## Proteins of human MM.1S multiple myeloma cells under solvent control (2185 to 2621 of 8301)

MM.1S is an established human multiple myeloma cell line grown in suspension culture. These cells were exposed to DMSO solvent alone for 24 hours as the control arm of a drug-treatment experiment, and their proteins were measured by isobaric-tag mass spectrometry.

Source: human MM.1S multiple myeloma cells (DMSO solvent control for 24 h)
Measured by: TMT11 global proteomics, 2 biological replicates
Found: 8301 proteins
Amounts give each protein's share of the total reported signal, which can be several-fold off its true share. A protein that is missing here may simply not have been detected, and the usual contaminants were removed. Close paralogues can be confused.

2185. UBE2K [P61086]	140 ppm
2186. RPTOR [Q8N122]	140 ppm
2187. GPHN [Q9NQX3]	140 ppm
2188. PPCS [Q9HAB8]	140 ppm
2189. PPIE [Q9UNP9]	140 ppm
2190. CCDC9 [Q9Y3X0]	140 ppm
2191. PRPSAP1 [Q14558]	140 ppm
2192. MLH1 [P40692]	140 ppm
2193. GM2A [P17900]	140 ppm
2194. AGL [P35573]	140 ppm
2195. CASP1 [P29466]	140 ppm
2196. GNA13 [Q14344]	140 ppm
2197. COIL [P38432]	140 ppm
2198. CASP7 [P55210]	140 ppm
2199. ACAA1 [P09110]	140 ppm
2200. GSTM2 [P28161]	140 ppm
2201. DOCK7 [Q96N67]	140 ppm
2202. GMPPB [Q9Y5P6]	140 ppm
2203. AASS [Q9UDR5]	140 ppm
2204. DDX54 [Q8TDD1]	140 ppm
2205. LEMD3 [Q9Y2U8]	140 ppm
2206. PRRC2B [Q5JSZ5]	140 ppm
2207. GPD1L [Q8N335]	140 ppm
2208. FIBP [O43427]	140 ppm
2209. CNOT3 [O75175]	130 ppm
2210. HARS2 [P49590]	130 ppm
2211. VIRMA [Q69YN4]	130 ppm
2212. COPZ1 [P61923]	130 ppm
2213. SLC12A6 [Q9UHW9]	130 ppm
2214. SPC25 [Q9HBM1]	130 ppm
2215. NCK1 [P16333]	130 ppm
2216. CPSF7 [Q8N684]	130 ppm
2217. ZBTB38 [Q8NAP3]	130 ppm
2218. COMT [P21964]	130 ppm
2219. AGFG1 [P52594]	130 ppm
2220. VPS26A [O75436]	130 ppm
2221. LSM4 [Q9Y4Z0]	130 ppm
2222. SNRPD3 [P62318]	130 ppm
2223. MAP7D1 [Q3KQU3]	130 ppm
2224. TRIM26 [Q12899]	130 ppm
2225. PAK1 [Q13153]	130 ppm
2226. NDUFB10 [O96000]	130 ppm
2227. RPL19 [P84098]	130 ppm
2228. MTMR12 [Q9C0I1]	130 ppm
2229. CTBP1 [Q13363]	130 ppm
2230. AASDHPPT [Q9NRN7]	130 ppm
2231. DCP1A [Q9NPI6]	130 ppm
2232. TBC1D10B [Q4KMP7]	130 ppm
2233. PSME3IP1 [Q9GZU8]	130 ppm
2234. BCOR [Q6W2J9]	130 ppm
2235. PDLIM5 [Q96HC4]	130 ppm
2236. ERCC3 [P19447]	130 ppm
2237. MROH1 [Q8NDA8]	130 ppm
2238. LSM2 [Q9Y333]	130 ppm
2239. TXNDC9 [O14530]	130 ppm
2240. RABGGTA [Q92696]	130 ppm
2241. ANKZF1 [Q9H8Y5]	130 ppm
2242. AACS [Q86V21]	130 ppm
2243. GATM [P50440]	130 ppm
2244. NCDN [Q9UBB6]	130 ppm
2245. GRK6 [P43250]	130 ppm
2246. GABPA [Q06546]	130 ppm
2247. MED16 [Q9Y2X0]	130 ppm
2248. GTF2E1 [P29083]	130 ppm
2249. COG4 [Q9H9E3]	130 ppm
2250. RICTOR [Q6R327]	130 ppm
2251. SUMF2 [Q8NBJ7]	130 ppm
2252. INTS7 [Q9NVH2]	130 ppm
2253. GBA1 [P04062]	130 ppm
2254. UTP18 [Q9Y5J1]	130 ppm
2255. XRCC4 [Q13426]	130 ppm
2256. MAP2K1 [Q02750]	130 ppm
2257. PARD3 [Q8TEW0]	130 ppm
2258. PELP1 [Q8IZL8]	130 ppm
2259. NELFE [P18615]	130 ppm
2260. FIP1L1 [Q6UN15]	130 ppm
2261. ATP5PF [P18859]	130 ppm
2262. MTM1 [Q13496]	130 ppm
2263. ETFDH [Q16134]	130 ppm
2264. ATG3 [Q9NT62]	130 ppm
2265. MRPS25 [P82663]	130 ppm
2266. CAMK1D [Q8IU85]	130 ppm
2267. UNC13B [O14795]	130 ppm
2268. VPS35L [Q7Z3J2]	130 ppm
2269. PSMB5 [P28074]	130 ppm
2270. AKAP17A [Q02040]	130 ppm
2271. EXOSC2 [Q13868]	130 ppm
2272. CYFIP1 [Q7L576]	130 ppm
2273. STAT3 [P40763]	130 ppm
2274. ATP1B3 [P54709]	130 ppm
2275. RMDN3 [Q96TC7]	130 ppm
2276. TTC7A [Q9ULT0]	130 ppm
2277. METTL3 [Q86U44]	130 ppm
2278. WDR5 [P61964]	130 ppm
2279. SLC1A4 [P43007]	130 ppm
2280. FUCA1 [P04066]	130 ppm
2281. MRPS7 [Q9Y2R9]	130 ppm
2282. RPS21 [P63220]	130 ppm
2283. PAPSS2 [O95340]	130 ppm
2284. IRGQ [Q8WZA9]	130 ppm
2285. IQGAP3 [Q86VI3]	130 ppm
2286. DCTN4 [Q9UJW0]	130 ppm
2287. LRSAM1 [Q6UWE0]	130 ppm
2288. TWF1 [Q12792]	130 ppm
2289. CEP170 [Q5SW79]	130 ppm
2290. MYEF2 [Q9P2K5]	130 ppm
2291. RPS15 [P62841]	130 ppm
2292. GTF3C5 [Q9Y5Q8]	130 ppm
2293. MYL6B [P14649]	130 ppm
2294. SLU7 [O95391]	130 ppm
2295. ACOX1 [Q15067]	130 ppm
2296. SNX29 [Q8TEQ0]	130 ppm
2297. RABEP2 [Q9H5N1]	130 ppm
2298. EXOSC8 [Q96B26]	130 ppm
2299. RBM4 [Q9BWF3]	130 ppm
2300. GRSF1 [Q12849]	130 ppm
2301. POLR1E [Q9GZS1]	130 ppm
2302. POLR3E [Q9NVU0]	130 ppm
2303. PPP4R1 [Q8TF05]	130 ppm
2304. ARPC5L [Q9BPX5]	130 ppm
2305. TARS3 [A2RTX5]	130 ppm
2306. PEPD [P12955]	130 ppm
2307. COG5 [Q9UP83]	130 ppm
2308. FAM3C [Q92520]	130 ppm
2309. SUN2 [Q9UH99]	130 ppm
2310. PPP1R21 [Q6ZMI0]	130 ppm
2311. RCL1 [Q9Y2P8]	130 ppm
2312. BRD2 [P25440]	130 ppm
2313. RAB18 [Q9NP72]	130 ppm
2314. NDUFV2 [P19404]	130 ppm
2315. DHX33 [Q9H6R0]	130 ppm
2316. GLB1 [P16278]	130 ppm
2317. GSDMD [P57764]	130 ppm
2318. KPNA6 [O60684]	130 ppm
2319. CNOT10 [Q9H9A5]	130 ppm
2320. CLPB [Q9H078]	130 ppm
2321. CHD1L [Q86WJ1]	130 ppm
2322. SPAG5 [Q96R06]	130 ppm
2323. MRPS27 [Q92552]	130 ppm
2324. GFM2 [Q969S9]	130 ppm
2325. RHOG [P84095]	130 ppm
2326. METTL13 [Q8N6R0]	130 ppm
2327. HEBP1 [Q9NRV9]	130 ppm
2328. GALK2 [Q01415]	130 ppm
2329. NKTR [P30414]	130 ppm
2330. PABPN1/BCL2L2 [Q86U42]	130 ppm
2331. SLC25A11 [Q02978]	130 ppm
2332. TIMM8B [Q9Y5J9]	130 ppm
2333. UBXN6 [Q9BZV1]	130 ppm
2334. BDH1 [Q02338]	130 ppm
2335. RPL28 [P46779]	130 ppm
2336. PAAF1 [Q9BRP4]	130 ppm
2337. CWC22 [Q9HCG8]	130 ppm
2338. NAA25 [Q14CX7]	130 ppm
2339. ATP6V0D1 [P61421]	130 ppm
2340. SRSF2 [Q01130]	130 ppm
2341. BRD8 [Q9H0E9]	130 ppm
2342. UBE2Q1 [Q7Z7E8]	130 ppm
2343. CSNK2A2 [P19784]	130 ppm
2344. STAM [Q92783]	130 ppm
2345. NTPCR [Q9BSD7]	130 ppm
2346. BAZ1A [Q9NRL2]	130 ppm
2347. ATP6V1D [Q9Y5K8]	130 ppm
2348. SCAF4 [O95104]	130 ppm
2349. PPP6R2 [O75170]	130 ppm
2350. ARID3B [Q8IVW6]	130 ppm
2351. DOHH [Q9BU89]	130 ppm
2352. WDR26 [Q9H7D7]	130 ppm
2353. SMAD4 [Q13485]	130 ppm
2354. TCAF2 [A6NFQ2]	130 ppm
2355. GMPPA [Q96IJ6]	130 ppm
2356. SDE2 [Q6IQ49]	130 ppm
2357. PEX19/DCAF8 [P40855]	130 ppm
2358. CAPZA2 [P47755]	130 ppm
2359. ATP8A1 [Q9Y2Q0]	130 ppm
2360. SFSWAP [Q12872]	130 ppm
2361. C17orf75 [Q9HAS0]	130 ppm
2362. ALAD [P13716]	130 ppm
2363. EXOSC7 [Q15024]	130 ppm
2364. MEMO1 [Q9Y316]	130 ppm
2365. C9orf78 [Q9NZ63]	130 ppm
2366. PPIH [O43447]	130 ppm
2367. POLD2 [P49005]	130 ppm
2368. CLYBL [Q8N0X4]	130 ppm
2369. ZC3HC1 [Q86WB0]	130 ppm
2370. ZNF318 [Q5VUA4]	130 ppm
2371. CWC15 [Q9P013]	130 ppm
2372. OTULIN [Q96BN8]	130 ppm
2373. FAT1 [Q14517]	130 ppm
2374. IKZF3 [Q9UKT9]	130 ppm
2375. PSMG1 [O95456]	130 ppm
2376. HNRNPH3 [P31942]	130 ppm
2377. TAF7 [Q15545]	130 ppm
2378. WDR91 [A4D1P6]	130 ppm
2379. MIOS [Q9NXC5]	130 ppm
2380. EIF2B4 [Q9UI10]	130 ppm
2381. TRAPPC10 [P48553]	130 ppm
2382. AKAP8L [Q9ULX6]	130 ppm
2383. SOD2 [P04179]	120 ppm
2384. FKBP3 [Q00688]	120 ppm
2385. BCKDHB [P21953]	120 ppm
2386. GPS1 [Q13098]	120 ppm
2387. NFX1 [Q12986]	120 ppm
2388. RUNX2 [Q13950]	120 ppm
2389. FAM136A [Q96C01]	120 ppm
2390. ENOPH1 [Q9UHY7]	120 ppm
2391. XRCC1 [F5H8D7]	120 ppm
2392. VPS16 [Q9H269]	120 ppm
2393. NAPG [Q99747]	120 ppm
2394. SCAF8 [Q9UPN6]	120 ppm
2395. RAD18 [Q9NS91]	120 ppm
2396. RPL9 [P32969]	120 ppm
2397. APIP [Q96GX9]	120 ppm
2398. ADA2 [Q9NZK5]	120 ppm
2399. SERPINB6 [P35237]	120 ppm
2400. GSK3B [P49841]	120 ppm
2401. CD47 [Q08722]	120 ppm
2402. CD2BP2 [O95400]	120 ppm
2403. CACTIN [Q8WUQ7]	120 ppm
2404. MYOM2 [P54296]	120 ppm
2405. BAG2 [O95816]	120 ppm
2406. TM9SF4 [Q92544]	120 ppm
2407. ANP32B [Q92688]	120 ppm
2408. MAP4K1 [Q92918]	120 ppm
2409. CERT1 [Q9Y5P4]	120 ppm
2410. TIMM13 [Q9Y5L4]	120 ppm
2411. ALDH4A1 [P30038]	120 ppm
2412. TTC13 [Q8NBP0]	120 ppm
2413. TXNL4A [P83876]	120 ppm
2414. SEC62 [Q99442]	120 ppm
2415. RSBN1L [Q6PCB5]	120 ppm
2416. FKBP11 [Q9NYL4]	120 ppm
2417. CARM1 [Q86X55]	120 ppm
2418. CHEK1 [O14757]	120 ppm
2419. GIT1 [Q9Y2X7]	120 ppm
2420. IVD [P26440]	120 ppm
2421. TRAPPC11 [Q7Z392]	120 ppm
2422. TTK [P33981]	120 ppm
2423. ACP6 [Q9NPH0]	120 ppm
2424. UIMC1 [Q96RL1]	120 ppm
2425. ASL [P04424]	120 ppm
2426. ECE1 [P42892]	120 ppm
2427. TRIP10 [Q15642]	120 ppm
2428. GCC1 [Q96CN9]	120 ppm
2429. INTS6 [Q9UL03]	120 ppm
2430. OSBPL9 [Q96SU4]	120 ppm
2431. TUBB8 [Q3ZCM7]	120 ppm
2432. FAM50A [Q14320]	120 ppm
2433. MEPCE [Q7L2J0]	120 ppm
2434. THYN1 [Q9P016]	120 ppm
2435. CALCOCO2 [Q13137]	120 ppm
2436. RRP8 [O43159]	120 ppm
2437. MRPL3 [P09001]	120 ppm
2438. ESD [P10768]	120 ppm
2439. LYPLA2 [O95372]	120 ppm
2440. SYNE3 [Q6ZMZ3]	120 ppm
2441. RPL27 [P61353]	120 ppm
2442. EWSR1 [Q01844]	120 ppm
2443. SPC24 [Q8NBT2]	120 ppm
2444. VPS29 [Q9UBQ0]	120 ppm
2445. SCML2 [Q9UQR0]	120 ppm
2446. PRCC [Q92733]	120 ppm
2447. RNASEL [Q05823]	120 ppm
2448. CAMK2D [Q13557]	120 ppm
2449. WDR74 [Q6RFH5]	120 ppm
2450. RARS2 [Q5T160]	120 ppm
2451. CCDC22 [O60826]	120 ppm
2452. HSPA13 [P48723]	120 ppm
2453. ST14 [Q9Y5Y6]	120 ppm
2454. NIF3L1 [Q9GZT8]	120 ppm
2455. HPF1 [Q9NWY4]	120 ppm
2456. CKAP2 [Q8WWK9]	120 ppm
2457. UQCRB [P14927]	120 ppm
2458. SH3GLB1 [Q9Y371]	120 ppm
2459. FNBP1 [Q96RU3]	120 ppm
2460. MTCL1 [Q9Y4B5]	120 ppm
2461. COPS6 [Q7L5N1]	120 ppm
2462. ATP5MG [O75964]	120 ppm
2463. RAB6A [P20340]	120 ppm
2464. ERLIN2 [O94905]	120 ppm
2465. BAG1 [Q99933]	120 ppm
2466. BAG6 [P46379]	120 ppm
2467. GK/GK3 [P32189]	120 ppm
2468. RPRD1B [Q9NQG5]	120 ppm
2469. PRKD2 [Q9BZL6]	120 ppm
2470. CHMP7 [Q8WUX9]	120 ppm
2471. ARHGEF6 [Q15052]	120 ppm
2472. NUDCD3 [Q8IVD9]	120 ppm
2473. DHODH [Q02127]	120 ppm
2474. SNRPA1 [P09661]	120 ppm
2475. CFAP298 [P57076]	120 ppm
2476. NDUFA13 [Q9P0J0]	120 ppm
2477. AFDN [P55196]	120 ppm
2478. LIMA1 [Q9UHB6]	120 ppm
2479. ABCC1 [P33527]	120 ppm
2480. ZYX [Q15942]	120 ppm
2481. LYN [P07948]	120 ppm
2482. LGMN [Q99538]	120 ppm
2483. KIF3A [Q9Y496]	120 ppm
2484. CDKAL1 [Q5VV42]	120 ppm
2485. SARS2 [Q9NP81]	120 ppm
2486. SETDB1 [Q15047]	120 ppm
2487. FAM107B [Q9H098]	120 ppm
2488. FAF2 [Q96CS3]	120 ppm
2489. EMG1 [Q92979]	120 ppm
2490. SEL1L [Q9UBV2]	120 ppm
2491. GLA [P06280]	120 ppm
2492. ECHDC1 [Q9NTX5]	120 ppm
2493. SNRPA [P09012]	120 ppm
2494. ALYREF [Q86V81]	120 ppm
2495. ORC2 [Q13416]	120 ppm
2496. HMGCL [P35914]	120 ppm
2497. LPCAT1 [Q8NF37]	120 ppm
2498. ACP1 [P24666]	120 ppm
2499. PCNP [Q8WW12]	120 ppm
2500. CTDP1 [Q9Y5B0]	120 ppm
2501. PQBP1 [O60828]	120 ppm
2502. ILKAP [Q9H0C8]	120 ppm
2503. SNTB2 [Q13425]	120 ppm
2504. HSP90AB2P [Q58FF8]	120 ppm
2505. DFFA [O00273]	120 ppm
2506. TTC4 [O95801]	120 ppm
2507. SNX3 [O60493]	120 ppm
2508. NFATC2 [Q13469]	120 ppm
2509. HYPK [Q9NX55]	120 ppm
2510. SLC4A2 [P04920]	120 ppm
2511. INCENP [Q9NQS7]	120 ppm
2512. NCBP3 [Q53F19]	120 ppm
2513. NDRG1 [Q92597]	120 ppm
2514. LBR [Q14739]	120 ppm
2515. CCDC25 [Q86WR0]	120 ppm
2516. KIDINS220 [Q9ULH0]	120 ppm
2517. PCP4 [P48539]	120 ppm
2518. QRICH1 [Q2TAL8]	120 ppm
2519. NDUFA8 [P51970]	120 ppm
2520. FXR2 [P51116]	120 ppm
2521. GGA2 [Q9UJY4]	120 ppm
2522. THOC5 [Q13769]	120 ppm
2523. FBXO38 [Q6PIJ6]	120 ppm
2524. TUT4 [Q5TAX3]	120 ppm
2525. HNRNPLL [Q8WVV9]	120 ppm
2526. ZC3H14 [Q6PJT7]	120 ppm
2527. PFDN1 [O60925]	120 ppm
2528. ZNF592 [Q92610]	120 ppm
2529. GFUS [Q13630]	120 ppm
2530. MRPL9 [Q9BYD2]	120 ppm
2531. UBXN4 [Q92575]	120 ppm
2532. RCN2 [Q14257]	120 ppm
2533. ATG7 [O95352]	120 ppm
2534. HMGN4 [O00479]	120 ppm
2535. AGAP2 [Q99490]	120 ppm
2536. ACAD8 [Q9UKU7]	120 ppm
2537. PRIM1 [P49642]	120 ppm
2538. UBR7 [Q8N806]	120 ppm
2539. KIAA1217 [Q5T5P2]	120 ppm
2540. SGTA [O43765]	120 ppm
2541. NAPRT [Q6XQN6]	120 ppm
2542. EZH2 [Q15910]	120 ppm
2543. POLG [P54098]	120 ppm
2544. CCDC88C [Q9P219]	120 ppm
2545. UBQLN4 [Q9NRR5]	120 ppm
2546. MRPL10 [Q7Z7H8]	120 ppm
2547. DDX11 [Q96FC9]	120 ppm
2548. PPP1R9B [Q96SB3]	120 ppm
2549. BLTP3A [Q6BDS2]	120 ppm
2550. FDXR [P22570]	120 ppm
2551. NDUFAF4 [Q9P032]	120 ppm
2552. COX6B1 [P14854]	120 ppm
2553. YTHDF3 [Q7Z739]	120 ppm
2554. SNX18 [Q96RF0]	120 ppm
2555. PCYOX1 [Q9UHG3]	120 ppm
2556. ARL1 [P40616]	120 ppm
2557. RPS6KA1 [Q15418]	120 ppm
2558. RCOR3 [Q9P2K3]	120 ppm
2559. PIK3CB [P42338]	120 ppm
2560. PLPBP [O94903]	120 ppm
2561. LRCH3 [Q96II8]	120 ppm
2562. RBM12B [Q8IXT5]	120 ppm
2563. OAS3 [Q9Y6K5]	120 ppm
2564. NUP35 [Q8NFH5]	120 ppm
2565. PPP4R2 [Q9NY27]	120 ppm
2566. SRPK1 [Q96SB4]	120 ppm
2567. WDR4 [P57081]	120 ppm
2568. INSR [P06213]	120 ppm
2569. MAGEA1 [P43355]	120 ppm
2570. SLC25A24 [Q6NUK1]	120 ppm
2571. CTCF [P49711]	120 ppm
2572. PUDP [Q08623]	120 ppm
2573. GYG1 [P46976]	120 ppm
2574. RPL22 [P35268]	120 ppm
2575. SLFN5 [Q08AF3]	120 ppm
2576. SMG7 [Q92540]	120 ppm
2577. USP28 [Q96RU2]	120 ppm
2578. NHLRC2 [Q8NBF2]	120 ppm
2579. SLIRP [Q9GZT3]	120 ppm
2580. RBM22 [Q9NW64]	120 ppm
2581. NOA1 [Q8NC60]	120 ppm
2582. AATF [Q9NY61]	120 ppm
2583. CASP4 [P49662]	120 ppm
2584. DHX37 [Q8IY37]	120 ppm
2585. MCTS1 [Q9ULC4]	110 ppm
2586. MICAL3 [Q7RTP6]	110 ppm
2587. TAF1 [P21675]	110 ppm
2588. RAB11FIP1 [Q6WKZ4]	110 ppm
2589. LIMK2 [P53671]	110 ppm
2590. FKBP2 [P26885]	110 ppm
2591. CYLD [Q9NQC7]	110 ppm
2592. GALK1 [P51570]	110 ppm
2593. MED23 [Q9ULK4]	110 ppm
2594. CTSC [P53634]	110 ppm
2595. IPO8 [O15397]	110 ppm
2596. R3HDM1 [Q15032]	110 ppm
2597. PSMB6 [P28072]	110 ppm
2598. WDFY1 [Q8IWB7]	110 ppm
2599. CBL [P22681]	110 ppm
2600. TIMM8A [O60220]	110 ppm
2601. CABIN1 [Q9Y6J0]	110 ppm
2602. NEDD8-MDP1 [E9PL57]	110 ppm
2603. NR3C1 [P04150]	110 ppm
2604. PIP4K2A [P48426]	110 ppm
2605. MAPK14 [Q16539]	110 ppm
2606. MTERF3 [Q96E29]	110 ppm
2607. MPP1 [Q00013]	110 ppm
2608. UACA [Q9BZF9]	110 ppm
2609. FAM98A [Q8NCA5]	110 ppm
2610. RPL30 [P62888]	110 ppm
2611. SEC24B [O95487]	110 ppm
2612. SEC61A1 [P61619]	110 ppm
2613. RAB24 [Q969Q5]	110 ppm
2614. CDK6 [Q00534]	110 ppm
2615. DHPS [P49366]	110 ppm
2616. PPIL3 [Q9H2H8]	110 ppm
2617. GIT2 [Q14161]	110 ppm
2618. DDX52 [Q9Y2R4]	110 ppm
2619. PDCD4 [Q53EL6]	110 ppm
2620. LACTB [P83111]	110 ppm
2621. ERCC4 [Q92889]	110 ppm